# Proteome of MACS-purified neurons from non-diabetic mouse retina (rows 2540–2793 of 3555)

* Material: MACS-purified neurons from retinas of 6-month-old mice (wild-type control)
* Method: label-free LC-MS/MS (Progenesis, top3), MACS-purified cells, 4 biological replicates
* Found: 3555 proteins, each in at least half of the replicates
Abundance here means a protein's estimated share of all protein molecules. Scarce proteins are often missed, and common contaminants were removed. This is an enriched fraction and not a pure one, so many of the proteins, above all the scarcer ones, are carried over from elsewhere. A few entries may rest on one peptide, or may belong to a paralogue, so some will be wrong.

2540. EML4 — 7.4 ppm
2541. Mettl14 (METTL14) — 7.4 ppm
2542. PYGL — 7.4 ppm
2543. Golga5 (GOLGA5) — 7.4 ppm
2544. FRG1 — 7.4 ppm
2545. ARL13B — 7.3 ppm
2546. GPAA1 — 7.3 ppm
2547. LRRC8A — 7.3 ppm
2548. SLC25A36 — 7.3 ppm
2549. CARS2 — 7.3 ppm
2550. APIP — 7.3 ppm
2551. ABCD3 — 7.3 ppm
2552. Pitpnm3 (PITPNM3) — 7.3 ppm
2553. Heatr3 (HEATR3) — 7.2 ppm
2554. INTS3 — 7.2 ppm
2555. ARPC5 — 7.2 ppm
2556. RAP1GAP — 7.2 ppm
2557. MAOB — 7.2 ppm
2558. CORO1B — 7.2 ppm
2559. ENPP4 — 7.2 ppm
2560. GCAT — 7.2 ppm
2561. LIN7B — 7.2 ppm
2562. SLC23A2 — 7.2 ppm
2563. P4HTM — 7.2 ppm
2564. MRPL22 — 7.1 ppm
2565. SRSF6 — 7.1 ppm
2566. Ctnnd1 (CTNND1) — 7.1 ppm
2567. CD63 — 7.1 ppm
2568. ERAP1 — 7.1 ppm
2569. LETM2 — 7.1 ppm
2570. Constitutive coactivator of PPAR-gamma-like protein 2 isoform X1 (FAM120C) from Odobenus rosmarus — 7.1 ppm
2571. TTC37 — 7.1 ppm
2572. Vkorc1l1 (VKORC1L1) — 7.1 ppm
2573. ALG14 — 7.1 ppm
2574. MCCC1 — 7.1 ppm
2575. Osbpl1a (OSBPL1A) — 7 ppm
2576. PIP4K2A — 7 ppm
2577. ASH2L — 7 ppm
2578. AP1S1 — 7 ppm
2579. TM7SF3 — 7 ppm
2580. MYO18A — 7 ppm
2581. FUK — 7 ppm
2582. KPNA1 — 7 ppm
2583. Rabggtb (RABGGTB) — 6.9 ppm
2584. Smarcd2 (SMARCD2) — 6.9 ppm
2585. Smarcb1 (SMARCB1) — 6.9 ppm
2586. Khdrbs3 (KHDRBS3) — 6.9 ppm
2587. SLC9A1 — 6.9 ppm
2588. TERF2 — 6.9 ppm
2589. UBE2Z — 6.9 ppm
2590. AKR1B10 — 6.9 ppm
2591. Dhodh (DHODH) — 6.9 ppm
2592. CRAT — 6.9 ppm
2593. YIPF4 — 6.9 ppm
2594. Grpel1 (GRPEL1) — 6.9 ppm
2595. PDIA5 — 6.9 ppm
2596. NUCB1 — 6.9 ppm
2597. UPF0462 protein C4orf33-like protein (D3Ertd751e) from Trichinella pseudospiralis — 6.9 ppm
2598. HDHD3 — 6.9 ppm
2599. DHX29 — 6.8 ppm
2600. FRYL — 6.8 ppm
2601. EPHX1 — 6.8 ppm
2602. Transmembrane protein 201 isoform X1 (TMEM201) from Panthera pardus — 6.8 ppm
2603. UBE4A — 6.8 ppm
2604. Oplah (OPLAH) — 6.7 ppm
2605. 1110037F02RIK — 6.7 ppm
2606. LETM1 — 6.7 ppm
2607. Hyccin PI4KA lipid kinase complex subunit 2 (FAM126B) from Gallus gallus — 6.7 ppm
2608. GNL1 — 6.7 ppm
2609. PDE1B — 6.7 ppm
2610. GLTP — 6.7 ppm
2611. IGSF21 — 6.7 ppm
2612. CPNE1 — 6.7 ppm
2613. RBM17 — 6.7 ppm
2614. UCKL1 — 6.7 ppm
2615. ZBTB8OS — 6.7 ppm
2616. GMFB — 6.7 ppm
2617. SORT1 — 6.6 ppm
2618. STK24 — 6.6 ppm
2619. ELP3 — 6.6 ppm
2620. FMN2 — 6.6 ppm
2621. Mettl7a1 (METTL7A1) — 6.6 ppm
2622. Oxnad1 (OXNAD1) — 6.6 ppm
2623. EPHB3 — 6.6 ppm
2624. CORO1A — 6.6 ppm
2625. POLR3F — 6.6 ppm
2626. GAA — 6.6 ppm
2627. YME1L1 — 6.5 ppm
2628. STUB1 — 6.5 ppm
2629. PSMG1 — 6.5 ppm
2630. 2510003E04RIK — 6.5 ppm
2631. PPP2R5C — 6.5 ppm
2632. Prkaa2 (PRKAA2) — 6.5 ppm
2633. Blvrb (BLVRB) — 6.5 ppm
2634. Ndufa7 (NDUFA7) — 6.5 ppm
2635. MTX3 — 6.5 ppm
2636. PEX11B — 6.4 ppm
2637. DKC1 — 6.4 ppm
2638. UBR2 — 6.4 ppm
2639. L1CAM — 6.4 ppm
2640. RSL1D1 — 6.4 ppm
2641. UFSP2 — 6.4 ppm
2642. GNG4 — 6.4 ppm
2643. SLC9A7 — 6.4 ppm
2644. CCNK — 6.3 ppm
2645. LRRC47 — 6.3 ppm
2646. PAK3 — 6.3 ppm
2647. FBXO6 — 6.3 ppm
2648. PRPF39 — 6.3 ppm
2649. ITFG1 — 6.3 ppm
2650. GLRB — 6.3 ppm
2651. Spryd4 (SPRYD4) — 6.3 ppm
2652. Necap1 (NECAP1) — 6.3 ppm
2653. JMJD6 — 6.3 ppm
2654. Ptpra (PTPRA) — 6.3 ppm
2655. Myadm (MYADM) — 6.3 ppm
2656. Dcakd (DCAKD) — 6.3 ppm
2657. ARIH2 — 6.3 ppm
2658. KLHL36 — 6.3 ppm
2659. NGFR — 6.2 ppm
2660. PRPF3 — 6.2 ppm
2661. RUFY1 — 6.2 ppm
2662. Exosc3 (EXOSC3) — 6.2 ppm
2663. ULK3 — 6.2 ppm
2664. U2AF2 — 6.2 ppm
2665. KDM3B — 6.2 ppm
2666. UFL1 — 6.2 ppm
2667. UPF2 — 6.2 ppm
2668. SCN2B — 6.2 ppm
2669. SLC25A23 — 6.2 ppm
2670. THOC6 — 6.2 ppm
2671. DIDO1 — 6.1 ppm
2672. Gorasp2 (GORASP2) — 6.1 ppm
2673. TRIM3 — 6.1 ppm
2674. VARS2 — 6.1 ppm
2675. GUCA1B — 6.1 ppm
2676. SHOC2 — 6.1 ppm
2677. DBT — 6.1 ppm
2678. WDR45B — 6.1 ppm
2679. PSMC1 — 6.1 ppm
2680. GTF2B — 6.1 ppm
2681. AGO3 — 6.1 ppm
2682. SMIM13 — 6.1 ppm
2683. GM10116 — 6.1 ppm
2684. Mapre1 (MAPRE1) — 6 ppm
2685. TJP2 — 6 ppm
2686. XPO6 — 6 ppm
2687. GAK — 6 ppm
2688. CNOT10 — 6 ppm
2689. CDIP1 — 6 ppm
2690. UROD — 6 ppm
2691. Ogfrl1 (OGFRL1) — 6 ppm
2692. HLCS — 6 ppm
2693. TOMM5 — 6 ppm
2694. Lmbrd2 (LMBRD2) — 6 ppm
2695. LIMA1 — 5.9 ppm
2696. RHPN2 — 5.9 ppm
2697. SPCS3 — 5.9 ppm
2698. GBA — 5.9 ppm
2699. ACP2 — 5.9 ppm
2700. TMEM70 — 5.9 ppm
2701. Necap2 (NECAP2) — 5.8 ppm
2702. PIGQ — 5.8 ppm
2703. ELAC1 — 5.8 ppm
2704. COX6A1 — 5.8 ppm
2705. DDX18 — 5.8 ppm
2706. DPP9 — 5.8 ppm
2707. CELF2 — 5.8 ppm
2708. Ndufaf6 (NDUFAF6) — 5.8 ppm
2709. CCDC51 — 5.8 ppm
2710. Endod1 (ENDOD1) — 5.7 ppm
2711. ALS2 — 5.7 ppm
2712. SLC30A1 — 5.7 ppm
2713. KIF2A — 5.7 ppm
2714. Gnpnat1 (GNPNAT1) — 5.7 ppm
2715. KL — 5.7 ppm
2716. MAPK10 — 5.7 ppm
2717. SAAL1 — 5.7 ppm
2718. SEC61G — 5.6 ppm
2719. ASAP2 — 5.6 ppm
2720. DCAF8 — 5.6 ppm
2721. PIGU — 5.6 ppm
2722. Impact (IMPACT) — 5.6 ppm
2723. Itgav (ITGAV) — 5.6 ppm
2724. GLA — 5.6 ppm
2725. Cntfr (CNTFR) — 5.6 ppm
2726. AKT3 — 5.6 ppm
2727. Transmembrane protein 141 (Tmem141) from Peromyscus maniculatus — 5.6 ppm
2728. ATG5 — 5.6 ppm
2729. MYH14 — 5.5 ppm
2730. ITSN2 — 5.5 ppm
2731. HACD2 — 5.5 ppm
2732. HOOK1 — 5.5 ppm
2733. CFAP36 — 5.5 ppm
2734. SEC62 — 5.5 ppm
2735. CSTF1 — 5.5 ppm
2736. Maneal (MANEAL) — 5.5 ppm
2737. DIAP1 — 5.5 ppm
2738. Mettl1 (METTL1) — 5.5 ppm
2739. ITGB5 — 5.5 ppm
2740. CDK9 — 5.5 ppm
2741. SETD3 — 5.4 ppm
2742. CAPN5 — 5.4 ppm
2743. PBDC1 — 5.4 ppm
2744. PRMT7 — 5.4 ppm
2745. D230025D16RIK — 5.4 ppm
2746. CLP1 — 5.4 ppm
2747. MRAS — 5.4 ppm
2748. Rabgap1 (RABGAP1) — 5.4 ppm
2749. FNTB — 5.4 ppm
2750. TBCD — 5.4 ppm
2751. ABCA8B — 5.3 ppm
2752. OTUD7B — 5.3 ppm
2753. ADCK1 — 5.3 ppm
2754. NEK7 — 5.3 ppm
2755. ZFPL1 — 5.3 ppm
2756. SCLT1 — 5.3 ppm
2757. ALAS2 — 5.3 ppm
2758. TAPT1 — 5.3 ppm
2759. IDI1 — 5.3 ppm
2760. Uqcrh (UQCRH) — 5.3 ppm
2761. Bccip (BCCIP) — 5.3 ppm
2762. RAB3B — 5.3 ppm
2763. Palmd (PALMD) — 5.3 ppm
2764. SLC39A7 — 5.2 ppm
2765. Timmdc1 (TIMMDC1) — 5.2 ppm
2766. VPS52 — 5.2 ppm
2767. Cebpzos (CEBPZOS) — 5.2 ppm
2768. Angel2 (ANGEL2) — 5.2 ppm
2769. Dnajb1 (DNAJB1) — 5.2 ppm
2770. WDR13 — 5.2 ppm
2771. CRBN — 5.2 ppm
2772. Rabgef1 (RABGEF1) — 5.2 ppm
2773. Exosc5 (EXOSC5) — 5.1 ppm
2774. TRP53BP1 — 5.1 ppm
2775. RRBP1 — 5.1 ppm
2776. PCMT1 — 5.1 ppm
2777. KCNA2 — 5.1 ppm
2778. MGAM — 5.1 ppm
2779. NUP214 — 5.1 ppm
2780. MYO1B — 5.1 ppm
2781. MCTS1 — 5.1 ppm
2782. RPH3A — 5.1 ppm
2783. ERCC4 — 5.1 ppm
2784. SNX6 — 5.1 ppm
2785. Rptor (RPTOR) — 5.1 ppm
2786. Transmembrane protein 143 isoform X2 (TMEM143) from Erinaceus europaeus — 5.1 ppm
2787. SEC24B — 5.1 ppm
2788. EDC4 — 5 ppm
2789. ANXA4 — 5 ppm
2790. Dnajc7 (DNAJC7) — 5 ppm
2791. SLC7A14 — 5 ppm
2792. PIK3R4 — 5 ppm
2793. Exosc2 (EXOSC2) — 5 ppm